**Myosin-7 (Myh7) in Mus musculus**

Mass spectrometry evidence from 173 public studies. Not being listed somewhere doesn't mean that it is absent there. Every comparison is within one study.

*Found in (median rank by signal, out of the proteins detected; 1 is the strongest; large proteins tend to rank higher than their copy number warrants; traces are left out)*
• muscle-tendon junction: #1 of 3400 (1 study)
• embryonic heart ventricle: #1 of 500 (1 study)
• cardiac outflow tract: #4 of 6200 (1 study)
• diaphragm: #5 of 6100 (1 study)
• skeletal muscle fibers: #3 of 1500 (3 studies, 1 to 44)
• soleus muscle: #6 of 2500 (8 studies, middle half 3 to 25)
• flexor digitorum brevis muscle: #5 of 1700 (1 study)
• quadriceps muscle: #39 of 3100 (3 studies, 12 to 1700)
• muscle: #46 of 3500 (3 studies, 34 to 48)
• tibialis anterior muscle: #42 of 1900 (4 studies, 10 to 120)
• tendon: #53 of 3000 (2 studies, 1 to 100)
• gastrocnemius muscle: #51 of 2700 (7 studies, 6 to 270)
• thoracic aorta: #98 of 7900 (1 study)
• head: #95 of 5800 (1 study)
• triceps brachii muscle: #61 of 2000 (1 study)
• back skin: #82 of 3600 (1 study)
• forepaw: #120 of 3500 (1 study)
• skeletal muscle: #130 of 3200 (15 studies, middle half 14 to 380)
• heart left ventricle: #130 of 2500 (8 studies, middle half 53 to 450)
• plantaris muscle: #55 of 300 (1 study)
• heart: #210 of 3300 (31 studies, middle half 140 to 450)
• cardiomyocytes: #200 of 1600 (4 studies, 100 to 290)
• aortic root: #280 of 2400 (1 study)
• rectus femoris muscle: #290 of 2700 (1 study)
• bone marrow: #450 of 5800 (2 studies, 380 to 510)
• right ventricle: #410 of 4600 (3 studies, 3 to 1400)
• tail tendon: #310 of 2300 (1 study)
• heart infarct border zone: #350 of 2900 (1 study)
• left ventricle: #490 of 4700 (6 studies, 3 to 3400)
• muscle stem cells: #600 of 5900 (2 studies, 150 to 1000)
• colon (Mus musculus with Citrobacter rodentium): #590 of 4700 (1 study)
• sciatic nerve: #750 of 6800 (2 studies, 66 to 1400)
• humerus: #150 of 240 (1 study)
• skin: #500 of 2700 (3 studies, 84 to 1900)
• ear dermis: #440 of 2000 (1 study)
• brown adipose tissue: #770 of 4600 (7 studies, 92 to 4000)
• skeletal muscle endothelial cells: #320 of 810 (1 study)
• pelvis: #1000 of 6100 (1 study)
• C2C12 myotubes: #810 of 3700 (4 studies, 190 to 2100)
• trachea: #510 of 1300 (1 study)
• forearm bone: #1200 of 6400 (1 study)
• peritoneal exudate cells: #1000 of 4700 (1 study)
• embryo head: #1400 of 7400 (1 study)
• blood plasma: #740 of 1700 (2 studies, 570 to 920)
• bone marrow inflammatory monocytes: #1600 of 6700 (1 study)
• urine: #970 of 2000 (1 study)
• adipose tissue: #1800 of 6500 (1 study)
• lung: #2000 of 7900 (5 studies, 730 to 5400)
• primary myoblasts: #1600 of 5000 (2 studies, 1300 to 1900)
• nucleus pulposus: #1700 of 4300 (1 study)
• cortical GFP-negative cells: #1600 of 3900 (2 studies)
• testis: #2300 of 7200 (4 studies, 250 to 4100)
• dorsal root ganglion: #2700 of 7500 (2 studies, 1900 to 3400)
• neuroblastoma tumor: #3000 of 8200 (2 studies, 440 to 5700)
• femur: #2700 of 6200 (1 study)
• peritoneal mast cells: #2500 of 4700 (1 study)
• spermatogonia: #3900 of 7300 (1 study)
• retina: #3600 of 6100 (1 study)
• brain: #3800 of 6400 (4 studies, 990 to 4300)
• spinal cord: #4100 of 6900 (1 study)
• stomach: #4500 of 7700 (1 study)
• round spermatids: #4700 of 7000 (1 study)
• spermatocytes: #4800 of 7000 (1 study)

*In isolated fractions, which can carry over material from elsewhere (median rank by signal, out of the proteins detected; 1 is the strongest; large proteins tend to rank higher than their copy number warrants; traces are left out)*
• skeletal muscle, myofibrillar fraction: #14 of 1100 (1 study)
• triceps brachii muscle, myofibrillar fraction: #14 of 460 (1 study)
• heart, decellularized extracellular matrix: #76 of 2600 (1 study)
• skeletal muscle, insoluble fraction: #85 of 1800 (1 study)
• tail tendon, soluble fraction: #130 of 2600 (1 study)
• C2C12 myotubes, culture medium: #110 of 1200 (1 study)
• heart, amyloid fibrils: #62 of 310 (1 study)
• tail tendon, high salt/SDS extract: #120 of 1100 (1 study)
• heart, mitochondria: #190 of 2000 (3 studies, 50 to 510)
• heart left ventricle, soluble fraction: #280 of 3800 (1 study)
• brown adipose tissue, mitochondria: #450 of 2900 (2 studies, 240 to 670)
• heart, membranes: #740 of 4900 (1 study)
• hippocampus, synaptic membranes: #600 of 2900 (1 study)
• skeletal muscle, soluble fraction: #700 of 3100 (1 study)
• spinal cord, insoluble fraction: #810 of 3800 (1 study)
• lung, nuclear extract: #1400 of 7400 (1 study)
• bone marrow, cytoplasm: #1600 of 7300 (1 study)
• striatum, synaptosomes: #2300 of 7800 (1 study)

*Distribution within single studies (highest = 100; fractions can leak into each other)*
• heart 100, skeletal muscle 14

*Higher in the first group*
• sorafenib vs DMSO, in C2C12 mouse myotubes: 2.2x (n=3)
• COX10 knockout vs wild type, in gastrocnemius muscle of adult male mice: 3.7x (n=3)
• Bud23 knockout (Mck-Cre) vs Cre-negative littermate control, in hearts of 26-day-old Bud23 fl/fl mice: 39x (n=3)
• Ssbp1 knockout vs control, in ultrapure mitochondria isolated from hearts of 17-week-old mice: 1.7x (n=5)
• heterozygous Chchd10 mutant knock-in vs wild type, in heart tissue of mice: 3.6x (n=4)
• cardiac-specific Cox10 knockout vs wild type, in heart of young mice: 2.2x (n=5)
• TAC-induced heart failure vs sham, in mitochondria isolated from hearts of adult mice: quantified only in TAC failing (n=5)
• aged (24 months) vs young (2 months), in decellularized extracellular matrix of heart tissue from mice: 2.5x (n=3)
• transverse aortic constriction (7 days) vs sham surgery (7 days), in heart tissue of adult mice: 3.4x (n=4)
• Barth syndrome model vs wild type, both given solvent, in heart tissue of mice: 7.9x (n=3)
• AAV wild-type Rbm20 vs PBS, in wild-type mice, in hearts of mice: 4.8x (n=4)
• Alpk3 W1538X mutant (control AAV9) vs wild type, in hearts of adult C57BL/6J mice: 22x (n=5)
• desmin knock-out vs wild type, in left ventricular cardiac tissue of six-month-old mice: 4.3x (n=5)
• Rbm20 knockout vs wild type, in NP-40 soluble fraction of left ventricles of 14-17 week old mice: 2.5x (n=4)
• polypharmacy vs control, young females, in left ventricle of young adult female C57BL/6JArc mice: 4.5x (n=5)
• polypharmacy vs control, old males, in left ventricle of old male C57BL/6JArc mice: 3.4x (n=7)
• ERK inhibitor (24 h) vs DMSO, in primary myoblasts isolated from mouse gastrocnemius muscle and expanded in culture: 8.6x (n=3)
• homozygous R349P desmin knock-in vs wild type, type I fibers, in laser-microdissected type I fibers of soleus and tibialis anterior muscle from mice: 2.5x (n=3)
• homozygous R349P desmin knock-in vs wild type, type IIa fibers, in laser-microdissected type IIa fibers of soleus and tibialis anterior muscle from mice: 2.9x (n=3)

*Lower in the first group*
• T-cadherin siRNA vs control siRNA, in C2C12 mouse myotubes: 1.8x (n=4)
• geriatric vs young, both with control GFP adenovirus, in muscle stem cells from geriatric mice, cultured for 72 h vs muscle stem cells from young mice, cultured for 72 h: quantified only in young GFP (n=3)
• Rbm20 P635L knock-in vs wild type, in NP-40 soluble fraction of left ventricles of 14-17 week old mice: 2.2x (n=6)
• Rbm20 R636Q knock-in vs wild type, in NP-40 soluble fraction of left ventricles of 14-17 week old mice: 2.3x (n=6)

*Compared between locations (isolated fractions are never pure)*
• cerebellum vs hippocampus, males, in Mus musculus synaptic membranes: 2.6x lower (n=4)
• GFP-positive interneurons vs GFP-negative cells, both from sham mice, in Mus musculus: 1.9x higher (n=6)
• heart vs skeletal muscle, in Mus musculus: 11x lower (n=4)
• lung vs liver, ZT10, in Mus musculus nuclear extract: 5.1x lower (n=3)
• type IIa vs type I fibers, in myosin-heavy-chain-immunolabeled, laser-microdissected skeletal muscle fibers from soleus and tibialis anterior of wild-type mice: 4.5x lower (n=13)
• type IIx vs type I fibers, in myosin-heavy-chain-immunolabeled, laser-microdissected skeletal muscle fibers from soleus and tibialis anterior of wild-type mice: 4.7x lower (n=13)
• fast-twitch vs slow-twitch fibres, wild type, in single skeletal muscle fibres from mice: 90x lower (n=4)